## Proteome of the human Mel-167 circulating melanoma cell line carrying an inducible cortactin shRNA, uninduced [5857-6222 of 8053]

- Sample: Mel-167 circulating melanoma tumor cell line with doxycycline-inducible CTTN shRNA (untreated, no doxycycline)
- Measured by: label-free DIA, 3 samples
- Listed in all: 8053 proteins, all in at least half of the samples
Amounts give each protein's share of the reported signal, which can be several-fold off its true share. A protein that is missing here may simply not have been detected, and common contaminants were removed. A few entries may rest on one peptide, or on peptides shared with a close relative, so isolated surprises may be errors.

| gene name | name | amount (ppm) | found in |
| --- | --- | --- | --- |
| KIAA1217 | Sickle tail protein homolog | 12 | 3/3 |
| FOXJ2 | Forkhead box protein J2 | 12 | 3/3 |
| MUS81 | Structure-specific endonuclease subunit MUS81 | 12 | 3/3 |
| ZFP91 | E3 ubiquitin-protein ligase ZFP91 | 12 | 3/3 |
| APPL2 | DCC-interacting protein 13-beta | 12 | 3/3 |
| PCNX3 | Pecanex-like protein 3 | 12 | 3/3 |
| PRKRIP1 | PRKR-interacting protein 1 | 12 | 3/3 |
| CDC25C | M-phase inducer phosphatase 3 | 12 | 3/3 |
| LYRM1 | LYR motif-containing protein 1 | 12 | 3/3 |
| TOMM40L | Mitochondrial import receptor subunit TOM40B | 12 | 3/3 |
| SLFN11 | Schlafen family member 11 | 12 | 3/3 |
| TRIM26 | Tripartite motif-containing protein 26 | 12 | 3/3 |
| SEC24B | Protein transport protein Sec24B | 12 | 3/3 |
| ELP4 | Elongator complex protein 4 | 12 | 3/3 |
| SLC9A6 | Sodium/hydrogen exchanger 6 | 12 | 3/3 |
| ZFC3H1 | Zinc finger C3H1 domain-containing protein | 12 | 3/3 |
| GAN | Gigaxonin | 12 | 3/3 |
| LENG9 | Leukocyte receptor cluster member 9 | 12 | 3/3 |
| TCEAL1 | Transcription elongation factor A protein-like 1 | 12 | 3/3 |
| ERCC2 | General transcription and DNA repair factor IIH helicase subunit XPD | 12 | 3/3 |
| HNRNPA1L2 | Heterogeneous nuclear ribonucleoprotein A1-like 2 | 12 | 3/3 |
| PRDM2 | PR domain zinc finger protein 2 | 12 | 3/3 |
| PHKA1 | Phosphorylase b kinase regulatory subunit alpha, skeletal muscle isoform | 12 | 3/3 |
| BLOC1S5 | Biogenesis of lysosome-related organelles complex 1 subunit 5 | 12 | 3/3 |
| CNTNAP1 | Contactin-associated protein 1 | 12 | 3/3 |
| ATF3 | Cyclic AMP-dependent transcription factor ATF-3 | 12 | 3/3 |
| HINT3 | Adenosine 5'-monophosphoramidase HINT3 | 12 | 3/3 |
| DUS1L | tRNA-dihydrouridine(16/17) synthase [NAD(P)(+)]-like | 12 | 3/3 |
| COA1 | Cytochrome c oxidase assembly factor 1 homolog | 12 | 3/3 |
| AEBP2 | Zinc finger protein AEBP2 | 11 | 3/3 |
| STK16 | Serine/threonine-protein kinase 16 | 11 | 3/3 |
| FBXO42 | F-box only protein 42 | 11 | 3/3 |
| NME2 | Nucleoside diphosphate kinase B | 11 | 2/3 |
| ZFAND3 | AN1-type zinc finger protein 3 | 11 | 3/3 |
| ASPM | Abnormal spindle-like microcephaly-associated protein | 11 | 3/3 |
| RBM6 | RNA-binding protein 6 | 11 | 3/3 |
| SHQ1 | Protein SHQ1 homolog | 11 | 3/3 |
| POM121 | Nuclear envelope pore membrane protein POM 121 | 11 | 3/3 |
| PSMD8 | 26S proteasome non-ATPase regulatory subunit 8 | 11 | 3/3 |
| RAB33B | Ras-related protein Rab-33B | 11 | 3/3 |
| ZMIZ1 | Zinc finger MIZ domain-containing protein 1 | 11 | 2/3 |
| NFAT5 | Nuclear factor of activated T-cells 5 | 11 | 3/3 |
| TAP1 | Antigen peptide transporter 1 | 11 | 3/3 |
| ISG15 | Ubiquitin-like protein ISG15 | 11 | 3/3 |
| SCO1 | Protein SCO1 homolog, mitochondrial | 11 | 3/3 |
| RNPC3 | RNA-binding region-containing protein 3 | 11 | 3/3 |
| FBXO2 | F-box only protein 2 | 11 | 3/3 |
| SDHAF2 | Succinate dehydrogenase assembly factor 2, mitochondrial | 11 | 3/3 |
| ZNF292 | Zinc finger protein 292 | 11 | 3/3 |
| CLN3 | Battenin | 11 | 3/3 |
| L1CAM | Neural cell adhesion molecule L1 | 11 | 3/3 |
| SP1 | Transcription factor Sp1 | 11 | 3/3 |
| C6orf89 | Bombesin receptor-activated protein C6orf89 | 11 | 3/3 |
| BICRA | BRD4-interacting chromatin-remodeling complex-associated protein | 11 | 3/3 |
| TBC1D20 | TBC1 domain family member 20 | 11 | 3/3 |
| STARD13 | StAR-related lipid transfer protein 13 | 11 | 3/3 |
| THOC7 | THO complex subunit 7 | 11 | 3/3 |
| CEP192 | Centrosomal protein of 192 kDa | 11 | 3/3 |
| ATG12 | Ubiquitin-like protein ATG12 | 11 | 2/3 |
| ENDOG | Endonuclease G, mitochondrial | 11 | 3/3 |
| MCOLN1 | Mucolipin-1 | 11 | 3/3 |
| COX20 | Cytochrome c oxidase assembly protein COX20, mitochondrial | 11 | 3/3 |
| VPS26C | Vacuolar protein sorting-associated protein 26C | 11 | 3/3 |
| CCDC14 | Coiled-coil domain-containing protein 14 | 11 | 3/3 |
| TENM3 | Teneurin-3 | 11 | 3/3 |
| NDOR1 | NADPH-dependent diflavin oxidoreductase 1 | 11 | 3/3 |
| TAPT1 | Transmembrane anterior posterior transformation protein 1 homolog | 11 | 3/3 |
| MED25 | Mediator of RNA polymerase II transcription subunit 25 | 11 | 3/3 |
| DOCK5 | Dedicator of cytokinesis protein 5 | 11 | 3/3 |
| IFITM3 | Interferon-induced transmembrane protein 3 | 11 | 3/3 |
| STK11IP | Serine/threonine-protein kinase 11-interacting protein | 11 | 3/3 |
| TAF1B | TATA box-binding protein-associated factor RNA polymerase I subunit B | 11 | 3/3 |
| USP42 | Ubiquitin carboxyl-terminal hydrolase 42 | 11 | 3/3 |
| TRPT1 | tRNA 2'-phosphotransferase 1 | 11 | 3/3 |
| NFKB1 | Nuclear factor NF-kappa-B p105 subunit | 11 | 3/3 |
| CRTC1 | CREB-regulated transcription coactivator 1 | 11 | 3/3 |
| BTBD2 | BTB/POZ domain-containing protein 2 | 11 | 3/3 |
| DNAJB4 | DnaJ homolog subfamily B member 4 | 11 | 3/3 |
| RMI1 | RecQ-mediated genome instability protein 1 | 11 | 3/3 |
| HDGFL3 | Hepatoma-derived growth factor-related protein 3 | 11 | 2/3 |
| R3HCC1 | R3H and coiled-coil domain-containing protein 1 | 11 | 3/3 |
| TRPM4 | Transient receptor potential cation channel subfamily M member 4 | 11 | 3/3 |
| DLGAP1 | Disks large-associated protein 1 | 11 | 3/3 |
| RALBP1 | RalA-binding protein 1 | 11 | 3/3 |
| KMT2C | Histone-lysine N-methyltransferase 2C | 11 | 3/3 |
| SUPT7L | STAGA complex 65 subunit gamma | 11 | 3/3 |
| DIPK1B | Divergent protein kinase domain 1B | 11 | 3/3 |
| PPCDC | Phosphopantothenoylcysteine decarboxylase | 11 | 3/3 |
| JMY | Junction-mediating and -regulatory protein | 11 | 3/3 |
| WIPF2 | WAS/WASL-interacting protein family member 2 | 11 | 3/3 |
| SLC35A2 | UDP-galactose translocator | 11 | 2/3 |
| IQSEC2 | IQ motif and SEC7 domain-containing protein 2 | 11 | 3/3 |
| FAP | Prolyl endopeptidase FAP | 11 | 3/3 |
| SESTD1 | SEC14 domain and spectrin repeat-containing protein 1 | 11 | 3/3 |
| TDRP | Testis development-related protein | 11 | 3/3 |
| GMFG | Glia maturation factor gamma | 11 | 3/3 |
| SCAMP2 | Secretory carrier-associated membrane protein 2 | 11 | 3/3 |
| CD109 | CD109 antigen | 11 | 3/3 |
| DCAF15 | DDB1- and CUL4-associated factor 15 | 11 | 3/3 |
| CARD8 | Caspase recruitment domain-containing protein 8 | 11 | 3/3 |
| RMDN2 | Regulator of microtubule dynamics protein 2 | 11 | 3/3 |
| UBE2J2 | Ubiquitin-conjugating enzyme E2 J2 | 11 | 3/3 |
| IFI35 | Interferon-induced 35 kDa protein | 11 | 3/3 |
| SP3 | Transcription factor Sp3 | 11 | 3/3 |
| CEP78 | Centrosomal protein of 78 kDa | 11 | 3/3 |
| FAM169A | Soluble lamin-associated protein of 75 kDa | 11 | 3/3 |
| DSG2 | Desmoglein-2 | 11 | 3/3 |
| TRUB1 | Pseudouridylate synthase TRUB1 | 11 | 3/3 |
| TUBB8 | Tubulin beta-8 chain | 11 | 3/3 |
| GPC4 | Glypican-4 | 11 | 3/3 |
| PANK1 | Pantothenate kinase 1 | 11 | 3/3 |
| ARHGEF16 | Rho guanine nucleotide exchange factor 16 | 11 | 3/3 |
| SSH2 | Protein phosphatase Slingshot homolog 2 | 11 | 3/3 |
| ANKRD16 | Ankyrin repeat domain-containing protein 16 | 11 | 3/3 |
| YIPF3 | Protein YIPF3 | 11 | 3/3 |
| NGRN | Neugrin | 11 | 3/3 |
| IRF3 | Interferon regulatory factor 3 | 11 | 3/3 |
| PEX2 | Peroxisome biogenesis factor 2 | 11 | 3/3 |
| PGAP2 | Acyltransferase PGAP2 | 11 | 3/3 |
| TATDN3 | Deoxyribonuclease TATDN3 | 11 | 3/3 |
| FAM98C | Protein FAM98C | 11 | 3/3 |
| MTM1 | Myotubularin | 11 | 3/3 |
| AGGF1 | Angiogenic factor with G patch and FHA domains 1 | 11 | 3/3 |
| KMT2D | Histone-lysine N-methyltransferase 2D | 11 | 3/3 |
| ZHX2 | Zinc fingers and homeoboxes protein 2 | 11 | 3/3 |
| ATP7B | Copper-transporting ATPase 2 | 11 | 3/3 |
| TMEM256 | Transmembrane protein 256 | 11 | 3/3 |
| TARS3 | Threonine--tRNA ligase 2, cytoplasmic | 11 | 3/3 |
| RGP1 | RAB6A-GEF complex partner protein 2 | 11 | 3/3 |
| PHF20L1 | PHD finger protein 20-like protein 1 | 11 | 3/3 |
| TBCK | TBC domain-containing protein kinase-like protein | 11 | 3/3 |
| MTMR6 | Phosphatidylinositol-3,5-bisphosphate 3-phosphatase MTMR6 | 11 | 3/3 |
| PTOV1 | Prostate tumor-overexpressed gene 1 protein | 11 | 3/3 |
| NEURL4 | Neuralized-like protein 4 | 11 | 3/3 |
| DYNC2LI1 | Cytoplasmic dynein 2 light intermediate chain 1 | 11 | 3/3 |
| DDR2 | Discoidin domain-containing receptor 2 | 11 | 3/3 |
| C2CD3 | C2 domain-containing protein 3 | 11 | 3/3 |
| EPHA3/EPHA5 | Ephrin type-A receptor 3 | 11 | 3/3 |
| C4orf46 | Renal cancer differentiation gene 1 protein | 11 | 3/3 |
| KLHL24 | Kelch-like protein 24 | 11 | 3/3 |
| SORBS2 | Sorbin and SH3 domain-containing protein 2 | 11 | 3/3 |
| SMYD4 | Protein-lysine N-methyltransferase SMYD4 | 11 | 3/3 |
| NOMO2 | BOS complex subunit NOMO2 | 11 | 3/3 |
| ODF2 | Outer dense fiber protein 2 | 11 | 3/3 |
| C6orf47 | Uncharacterized protein C6orf47 | 11 | 3/3 |
| CDCA8 | Borealin | 11 | 3/3 |
| NOTCH1 | Neurogenic locus notch homolog protein 1 | 11 | 3/3 |
| RIC8B | Chaperone Ric-8B | 11 | 3/3 |
| ZFAND1 | AN1-type zinc finger protein 1 | 11 | 3/3 |
| MKNK1 | MAP kinase-interacting serine/threonine-protein kinase 1 | 11 | 3/3 |
| ZNF407 | Zinc finger protein 407 | 11 | 3/3 |
| ESPL1 | Separin | 11 | 3/3 |
| GSTCD | Glutathione S-transferase C-terminal domain-containing protein | 11 | 3/3 |
| PDZRN3 | E3 ubiquitin-protein ligase PDZRN3 | 11 | 3/3 |
| DIXDC1 | Dixin | 11 | 3/3 |
| NANP | N-acylneuraminate-9-phosphatase | 11 | 3/3 |
| SLC31A1 | High affinity copper uptake protein 1 | 11 | 3/3 |
| PIGB | GPI alpha-1,2-mannosyltransferase 3 | 11 | 3/3 |
| MTMR4 | Phosphatidylinositol-3,5-bisphosphate 3-phosphatase MTMR4 | 11 | 2/3 |
| SLC16A10 | Monocarboxylate transporter 10 | 11 | 3/3 |
| CCNL1 | Cyclin-L1 | 11 | 3/3 |
| PGAP1 | GPI inositol-deacylase | 11 | 3/3 |
| TMEM62 | Transmembrane protein 62 | 11 | 3/3 |
| ATG16L1 | Autophagy-related protein 16-1 | 11 | 3/3 |
| CPVL | Probable serine carboxypeptidase CPVL | 11 | 3/3 |
| LINGO1 | Leucine-rich repeat and immunoglobulin-like domain-containing nogo receptor-interacting protein 1 | 11 | 3/3 |
| DHRS3 | Short-chain dehydrogenase/reductase 3 | 11 | 3/3 |
| CCDC25 | Coiled-coil domain-containing protein 25 | 11 | 3/3 |
| FHIP1B | FHF complex subunit HOOK-interacting protein 1B | 11 | 3/3 |
| SORCS1 | VPS10 domain-containing receptor SorCS1 | 11 | 3/3 |
| ANK3 | Ankyrin-3 | 11 | 3/3 |
| IFT56 | Intraflagellar transport protein 56 | 11 | 3/3 |
| KIF7/KIF21A | Kinesin-like protein KIF7 | 11 | 3/3 |
| GLB1L2 | Beta-galactosidase-1-like protein 2 | 11 | 3/3 |
| ENTPD6 | Ectonucleoside triphosphate diphosphohydrolase 6 | 11 | 3/3 |
| SMIM26 | Small integral membrane protein 26 | 11 | 3/3 |
| DCP1B | mRNA-decapping enzyme 1B | 11 | 3/3 |
| AP1AR | AP-1 complex-associated regulatory protein | 11 | 3/3 |
| MYO9A | Unconventional myosin-IXa | 11 | 3/3 |
| YJU2 | Splicing factor YJU2 | 11 | 3/3 |
| LRIF1 | Ligand-dependent nuclear receptor-interacting factor 1 | 11 | 3/3 |
| TMEM223 | Transmembrane protein 223 | 11 | 3/3 |
| FAM185A | Protein FAM185A | 11 | 3/3 |
| SIPA1L3 | Signal-induced proliferation-associated 1-like protein 3 | 11 | 3/3 |
| CYFIP2 | Cytoplasmic FMR1-interacting protein 2 | 11 | 3/3 |
| DHRS13 | Dehydrogenase/reductase SDR family member 13 | 11 | 3/3 |
| NDUFAF8 | NADH dehydrogenase [ubiquinone] 1 alpha subcomplex assembly factor 8 | 11 | 3/3 |
| FBXW5 | F-box/WD repeat-containing protein 5 | 11 | 3/3 |
| SESN2 | Sestrin-2 | 11 | 3/3 |
| PHF12 | PHD finger protein 12 | 10 | 3/3 |
| CFAP97 | Cilia- and flagella-associated protein 97 | 10 | 3/3 |
| PEX14 | Peroxisomal membrane protein PEX14 | 10 | 3/3 |
| RC3H1 | Roquin-1 | 10 | 3/3 |
| AMZ2 | Archaemetzincin-2 | 10 | 3/3 |
| APOLD1 | Apolipoprotein L domain-containing protein 1 | 10 | 2/3 |
| PHF21A | PHD finger protein 21A | 10 | 3/3 |
| HYPK | Huntingtin-interacting protein K | 10 | 3/3 |
| ST8SIA1 | Alpha-N-acetylneuraminide alpha-2,8-sialyltransferase | 10 | 3/3 |
| C19orf47 | Uncharacterized protein C19orf47 | 10 | 3/3 |
| SNX7 | Sorting nexin-7 | 10 | 3/3 |
| RAD54B | DNA repair and recombination protein RAD54B | 10 | 3/3 |
| SOWAHC | Ankyrin repeat domain-containing protein SOWAHC | 10 | 3/3 |
| CLCN6 | H(+)/Cl(-) exchange transporter 6 | 10 | 3/3 |
| DNAJB9 | DnaJ homolog subfamily B member 9 | 10 | 3/3 |
| PPIP5K1 | Inositol hexakisphosphate and diphosphoinositol-pentakisphosphate kinase 1 | 10 | 3/3 |
| APBA3 | Amyloid-beta A4 precursor protein-binding family A member 3 | 10 | 3/3 |
| CAMLG | Guided entry of tail-anchored proteins factor CAMLG | 10 | 3/3 |
| PIP4P2 | Type 2 phosphatidylinositol 4,5-bisphosphate 4-phosphatase | 10 | 3/3 |
| AAR2 | Protein AAR2 homolog | 10 | 3/3 |
| MPP2 | MAGUK p55 subfamily member 2 | 10 | 3/3 |
| TASP1 | Threonine aspartase 1 | 10 | 3/3 |
| RBP1 | Retinol-binding protein 1 | 10 | 3/3 |
| ZC3H6 | Zinc finger CCCH domain-containing protein 6 | 10 | 3/3 |
| MAST2 | Microtubule-associated serine/threonine-protein kinase 2 | 10 | 3/3 |
| STBD1 | Starch-binding domain-containing protein 1 | 10 | 3/3 |
| FBXL19 | F-box/LRR-repeat protein 19 | 10 | 3/3 |
| ZNF446 | Zinc finger protein 446 | 10 | 3/3 |
| ZNF280D | Zinc finger protein 280D | 10 | 3/3 |
| REL | Proto-oncogene c-Rel | 10 | 3/3 |
| DTNB | Dystrobrevin beta | 10 | 3/3 |
| METTL15 | 12S rRNA N(4)-cytidine methyltransferase METTL15 | 10 | 3/3 |
| RTTN | Rotatin | 10 | 3/3 |
| SIMC1 | SUMO-interacting motif-containing protein 1 | 10 | 3/3 |
| TAF1A | TATA box-binding protein-associated factor RNA polymerase I subunit A | 10 | 3/3 |
| TTL | Tubulin--tyrosine ligase | 10 | 3/3 |
| TNS1 | Tensin-1 | 10 | 3/3 |
| FRMD6 | FERM domain-containing protein 6 | 10 | 3/3 |
| MITD1 | MIT domain-containing protein 1 | 10 | 3/3 |
| AP5S1 | AP-5 complex subunit sigma-1 | 10 | 3/3 |
| KLHDC4 | Kelch domain-containing protein 4 | 10 | 3/3 |
| CIZ1 | Cip1-interacting zinc finger protein | 10 | 3/3 |
| MED12L/MED12 | Mediator of RNA polymerase II transcription subunit 12-like protein | 10 | 3/3 |
| BORCS7 | BLOC-1-related complex subunit 7 | 10 | 3/3 |
| ABCD4 | Lysosomal cobalamin transporter ABCD4 | 10 | 3/3 |
| C18orf21 | UPF0711 protein C18orf21 | 10 | 3/3 |
| BUB1 | Mitotic checkpoint serine/threonine-protein kinase BUB1 | 10 | 3/3 |
| ECD | Protein ecdysoneless homolog | 10 | 3/3 |
| TIAM2 | Rho guanine nucleotide exchange factor TIAM2 | 10 | 3/3 |
| LOXL2 | Lysyl oxidase homolog 2 | 10 | 3/3 |
| MARCHF6 | E3 ubiquitin-protein ligase MARCHF6 | 10 | 3/3 |
| AASS | Alpha-aminoadipic semialdehyde synthase, mitochondrial | 10 | 3/3 |
| XYLT2 | Xylosyltransferase 2 | 10 | 3/3 |
| OTUD4 | OTU domain-containing protein 4 | 10 | 3/3 |
| TUT4 | Terminal uridylyltransferase 4 | 10 | 3/3 |
| STXBP6 | Syntaxin-binding protein 6 | 10 | 3/3 |
| RRP36 | Ribosomal RNA processing protein 36 homolog | 10 | 3/3 |
| ARL13B | ADP-ribosylation factor-like protein 13B | 10 | 3/3 |
| SFXN2 | Sideroflexin-2 | 10 | 3/3 |
| AZI2 | 5-azacytidine-induced protein 2 | 10 | 3/3 |
| HMGXB4 | HMG domain-containing protein 4 | 10 | 3/3 |
| ADPRH | ADP-ribosylhydrolase ARH1 | 10 | 3/3 |
| MAX | Protein max | 10 | 3/3 |
| LONRF3 | LON peptidase N-terminal domain and RING finger protein 3 | 10 | 2/3 |
| RPL19 | Large ribosomal subunit protein eL19 | 10 | 3/3 |
| COA4 | Cytochrome c oxidase assembly factor 4 homolog, mitochondrial | 10 | 3/3 |
| STXBP4 | Syntaxin-binding protein 4 | 10 | 3/3 |
| TTC33 | Tetratricopeptide repeat protein 33 | 10 | 3/3 |
| MAP3K2 | Mitogen-activated protein kinase kinase kinase 2 | 10 | 3/3 |
| MT-ATP8 | ATP synthase F(0) complex subunit 8 | 10 | 3/3 |
| ENTPD5 | Nucleoside diphosphate phosphatase ENTPD5 | 10 | 3/3 |
| ZNF275 | Zinc finger protein 275 | 10 | 3/3 |
| ZNF268 | Zinc finger protein 268 | 10 | 3/3 |
| MREG | Melanoregulin | 10 | 3/3 |
| COQ3 | Ubiquinone biosynthesis O-methyltransferase, mitochondrial | 10 | 3/3 |
| PSMG4 | Proteasome assembly chaperone 4 | 10 | 3/3 |
| KCTD10 | BTB/POZ domain-containing adapter for CUL3-mediated RhoA degradation protein 3 | 10 | 3/3 |
| FIBP | Acidic fibroblast growth factor intracellular-binding protein | 10 | 3/3 |
| GMDS | GDP-mannose 4,6 dehydratase | 10 | 3/3 |
| DHDDS | Dehydrodolichyl diphosphate synthase complex subunit DHDDS | 10 | 3/3 |
| TPCN1 | Two pore channel protein 1 | 10 | 3/3 |
| GNA12 | Guanine nucleotide-binding protein subunit alpha-12 | 10 | 3/3 |
| TFAP4 | Transcription factor AP-4 | 10 | 3/3 |
| TGFB1I1 | Transforming growth factor beta-1-induced transcript 1 protein | 10 | 3/3 |
| TSHZ1 | Teashirt homolog 1 | 10 | 3/3 |
| LRCH4 | Leucine-rich repeat and calponin homology domain-containing protein 4 | 10 | 3/3 |
| TRPM7 | Transient receptor potential cation channel subfamily M member 7 | 10 | 3/3 |
| BCR/ABR | Breakpoint cluster region protein | 10 | 3/3 |
| IFT122 | Intraflagellar transport protein 122 homolog | 10 | 3/3 |
| USP3 | Ubiquitin carboxyl-terminal hydrolase 3 | 10 | 3/3 |
| RAD9A | Cell cycle checkpoint control protein RAD9A | 10 | 3/3 |
| MAP4K3 | Mitogen-activated protein kinase kinase kinase kinase 3 | 10 | 3/3 |
| VMA22 | Vacuolar ATPase assembly protein VMA22 | 10 | 3/3 |
| RCHY1 | RING finger and CHY zinc finger domain-containing protein 1 | 10 | 3/3 |
| TTC14 | Tetratricopeptide repeat protein 14 | 10 | 3/3 |
| ANXA3 | Annexin A3 | 10 | 3/3 |
| TAPBPL | Tapasin-related protein | 10 | 3/3 |
| MANEAL | Glycoprotein endo-alpha-1,2-mannosidase-like protein | 10 | 3/3 |
| C9orf78 | Splicing factor C9orf78 | 10 | 3/3 |
| DYNC2I1 | Cytoplasmic dynein 2 intermediate chain 1 | 10 | 3/3 |
| PIK3C2B | Phosphatidylinositol 4-phosphate 3-kinase C2 domain-containing subunit beta | 10 | 3/3 |
| ASXL1 | Polycomb group protein ASXL1 | 10 | 3/3 |
| TMTC2 | Protein O-mannosyl-transferase TMTC2 | 10 | 3/3 |
| MIGA2 | Mitoguardin 2 | 10 | 3/3 |
| PCDHGC3 | Protocadherin gamma-C3 | 10 | 3/3 |
| JPH1 | Junctophilin-1 | 10 | 3/3 |
| PIAS1 | E3 SUMO-protein ligase PIAS1 | 10 | 3/3 |
| RFX7 | DNA-binding protein RFX7 | 10 | 3/3 |
| SAT1 | Diamine acetyltransferase 1 | 10 | 3/3 |
| SUPT20H | Transcription factor SPT20 homolog | 10 | 3/3 |
| IFRD1 | Interferon-related developmental regulator 1 | 10 | 3/3 |
| ELOVL5 | Very long chain fatty acid elongase 5 | 10 | 3/3 |
| FAIM | Fas apoptotic inhibitory molecule 1 | 10 | 3/3 |
| UFC1 | Ubiquitin-fold modifier-conjugating enzyme 1 | 10 | 3/3 |
| CD99L2 | CD99 antigen-like protein 2 | 10 | 3/3 |
| TEX2 | Testis-expressed protein 2 | 9.9 | 3/3 |
| FAM117A | Protein FAM117A | 9.9 | 3/3 |
| KDM6B | Lysine-specific demethylase 6B | 9.9 | 3/3 |
| RTN4RL1 | Reticulon-4 receptor-like 1 | 9.9 | 3/3 |
| GLRX2 | Glutaredoxin-2, mitochondrial | 9.9 | 3/3 |
| POT1 | Protection of telomeres protein 1 | 9.9 | 3/3 |
| SIX5 | Homeobox protein SIX5 | 9.9 | 3/3 |
| ANAPC10 | Anaphase-promoting complex subunit 10 | 9.9 | 3/3 |
| TTC5 | Tetratricopeptide repeat protein 5 | 9.9 | 3/3 |
| COPZ2 | Coatomer subunit zeta-2 | 9.9 | 3/3 |
| TRIM72 | Tripartite motif-containing protein 72 | 9.9 | 3/3 |
| ARFRP1 | ADP-ribosylation factor-related protein 1 | 9.9 | 3/3 |
| TBP | TATA-box-binding protein | 9.9 | 3/3 |
| TAB3 | TGF-beta-activated kinase 1 and MAP3K7-binding protein 3 | 9.9 | 3/3 |
| NRDE2 | Nuclear exosome regulator NRDE2 | 9.9 | 3/3 |
| TUBGCP6 | Gamma-tubulin complex component 6 | 9.9 | 3/3 |
| SLC12A6/SLC12A4 | Solute carrier family 12 member 6 | 9.8 | 3/3 |
| TMEM127 | Transmembrane protein 127 | 9.8 | 2/3 |
| SEPHS2 | Selenide, water dikinase 2 | 9.8 | 3/3 |
| PLSCR1 | Phospholipid scramblase 1 | 9.8 | 3/3 |
| MFAP3 | Microfibril-associated glycoprotein 3 | 9.8 | 3/3 |
| TFDP2 | Transcription factor Dp-2 | 9.8 | 3/3 |
| MAP3K3/MAP3K2 | Mitogen-activated protein kinase kinase kinase 3 | 9.8 | 3/3 |
| ALG8 | Dolichyl pyrophosphate Glc1Man9GlcNAc2 alpha-1,3-glucosyltransferase | 9.8 | 3/3 |
| CRADD | Death domain-containing protein CRADD | 9.8 | 3/3 |
| FER | Tyrosine-protein kinase Fer | 9.8 | 3/3 |
| EXOC6 | Exocyst complex component 6 | 9.8 | 3/3 |
| MELK | Maternal embryonic leucine zipper kinase | 9.8 | 3/3 |
| FOXR2 | Forkhead box protein R2 | 9.8 | 3/3 |
| CEMIP2 | Cell surface hyaluronidase CEMIP2 | 9.8 | 3/3 |
| WDR76 | WD repeat-containing protein 76 | 9.8 | 3/3 |
| ABRAXAS1 | BRCA1-A complex subunit Abraxas 1 | 9.8 | 3/3 |
| EPHB4 | Ephrin type-B receptor 4 | 9.8 | 3/3 |
| NKAPD1 | Uncharacterized protein NKAPD1 | 9.7 | 3/3 |
| GPBP1 | Vasculin | 9.7 | 3/3 |
| ZER1 | Protein zer-1 homolog | 9.7 | 3/3 |
| MMAA | Methylmalonic aciduria type A protein, mitochondrial | 9.7 | 3/3 |
| MYO1F/MYO1E | Unconventional myosin-If | 9.7 | 3/3 |
| ZNRD2 | Protein ZNRD2 | 9.7 | 3/3 |
| PNPLA2 | Patatin-like phospholipase domain-containing protein 2 | 9.7 | 3/3 |
| GLT8D1 | Glycosyltransferase 8 domain-containing protein 1 | 9.7 | 3/3 |
| PLPP6 | Polyisoprenoid diphosphate/phosphate phosphohydrolase PLPP6 | 9.7 | 3/3 |
| MSRB2 | Methionine-R-sulfoxide reductase B2, mitochondrial | 9.7 | 3/3 |
| TRIM13 | E3 ubiquitin-protein ligase TRIM13 | 9.7 | 3/3 |
| DMAC2 | Distal membrane-arm assembly complex protein 2 | 9.7 | 3/3 |
| RBL1 | Retinoblastoma-like protein 1 | 9.7 | 3/3 |
| TBC1D14 | TBC1 domain family member 14 | 9.7 | 3/3 |
| SASS6 | Spindle assembly abnormal protein 6 homolog | 9.7 | 3/3 |
| GID4 | Glucose-induced degradation protein 4 homolog | 9.7 | 3/3 |
| TTC7B | Tetratricopeptide repeat protein 7B | 9.7 | 3/3 |
| SUCO | SUN domain-containing ossification factor | 9.7 | 3/3 |
| GRN | Progranulin | 9.7 | 3/3 |
| AFTPH | Aftiphilin | 9.7 | 3/3 |
| FANCA | Fanconi anemia group A protein | 9.6 | 3/3 |
| SMARCD3/SMARCD2 | SWI/SNF-related matrix-associated actin-dependent regulator of chromatin subfamily D member 3 | 9.6 | 3/3 |
| BNIP3L | BCL2/adenovirus E1B 19 kDa protein-interacting protein 3-like | 9.6 | 3/3 |
| UBE3B | Ubiquitin-protein ligase E3B | 9.6 | 3/3 |
| APTX | Aprataxin | 9.6 | 3/3 |
| BMI1 | Polycomb complex protein BMI-1 | 9.6 | 3/3 |
| NSL1 | Kinetochore-associated protein NSL1 homolog | 9.6 | 3/3 |
| ZBTB20 | Zinc finger and BTB domain-containing protein 20 | 9.6 | 3/3 |
| PLIN2 | Perilipin-2 | 9.6 | 3/3 |